SCO2444 (Fatty acid synthase), Streptomyces coelicolor

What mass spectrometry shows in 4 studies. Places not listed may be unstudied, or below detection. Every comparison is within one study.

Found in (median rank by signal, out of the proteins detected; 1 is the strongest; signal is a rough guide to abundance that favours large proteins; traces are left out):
• cultured cells; #1200 of 2000 (2 studies, 820 to 1500)

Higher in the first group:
• 65 h vs 33 h after inoculation (after vs before phosphate depletion) [mycelium of Streptomyces coelicolor M1152 from batch fermentations]: 6.4-fold (n=3)
• strain 2H1I vs wild type [Streptomyces coelicolor colonies grown on SFM agar]: 2-fold (n=3)
• strain 9H1A vs wild type [Streptomyces coelicolor colonies grown on SFM agar]: 2.4-fold (n=3)